**Rhbdd1 – Rhomboid-related protein 4 in Rattus norvegicus [Q4V8F3]**

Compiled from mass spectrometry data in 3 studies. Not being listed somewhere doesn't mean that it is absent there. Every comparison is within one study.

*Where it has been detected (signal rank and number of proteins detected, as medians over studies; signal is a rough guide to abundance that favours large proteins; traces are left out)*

- NR8383 cells — rank 2900 of 6000 (1 study)
- kidney tubules — rank 3100 of 5900 (1 study)
- bone marrow mesenchymal stromal cells — rank 4200 of 7300 (1 study)